CG3960 Uncharacterized protein, isoform R, Drosophila melanogaster

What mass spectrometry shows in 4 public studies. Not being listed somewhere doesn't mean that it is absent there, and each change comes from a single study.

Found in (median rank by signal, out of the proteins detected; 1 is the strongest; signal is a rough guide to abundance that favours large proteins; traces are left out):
prepupa	no. 460 of 6900 (1 study)
larva	no. 470 of 5000 (1 study)
testis	no. 1100 of 5700 (1 study)
head	no. 1100 of 3800 (1 study)

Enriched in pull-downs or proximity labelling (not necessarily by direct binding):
anti-BRP immunoprecipitation vs IgG control — immunoprecipitates from synaptosome preparations of adult Drosophila melanogaster heads — 17× (n=4)